## Arabidopsis thaliana At3g01660 At3g01660 [AT3G01660]

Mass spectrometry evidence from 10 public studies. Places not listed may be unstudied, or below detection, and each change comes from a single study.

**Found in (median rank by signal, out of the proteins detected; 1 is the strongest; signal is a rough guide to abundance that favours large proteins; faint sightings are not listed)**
* leaf; no. 1800 of 3400 (2 studies, 1700 to 1800)
* seedling; no. 2400 of 4500 (4 studies, 2000 to 3000)
* whole plant; no. 2800 of 4600 (3 studies, 2800 to 4200)

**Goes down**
* shoots of 14-day-old Arabidopsis thaliana seedlings grown on MS Gelzan plates | proUBQ10::sfGFP-MfnG (OMY-producing) vs wild type | 1.6x (n=3)
* Arabidopsis thaliana plants | nitrogen starvation vs control with nitrogen, in atg8 nine-gene mutant | quantified only in atg8 control (n=4)